F6Z4A7, Ig-like domain-containing protein, Equus caballus

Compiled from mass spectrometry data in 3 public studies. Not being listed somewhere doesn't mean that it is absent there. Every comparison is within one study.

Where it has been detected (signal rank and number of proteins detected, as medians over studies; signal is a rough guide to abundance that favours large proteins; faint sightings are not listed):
• endometrium | rank 420 of 2000 (1 study)
• superficial digital flexor tendon | rank 1600 of 4600 (1 study)
• deep digital flexor tendon | rank 1700 of 3900 (1 study)
• common digital extensor tendon | rank 1800 of 3800 (1 study)

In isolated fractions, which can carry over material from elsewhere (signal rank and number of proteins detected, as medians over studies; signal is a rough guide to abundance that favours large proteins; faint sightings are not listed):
• blood plasma, depleted of abundant proteins | rank 280 of 930 (1 study)